3-Hydroxyindolin-2-one sulfate

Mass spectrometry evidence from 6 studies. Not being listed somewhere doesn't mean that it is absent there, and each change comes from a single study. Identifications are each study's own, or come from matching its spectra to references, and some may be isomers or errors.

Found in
  urine (Homo sapiens) | 3 studies
  blood plasma (Homo sapiens) | 2 studies
  blood plasma (Rattus norvegicus) | 1 study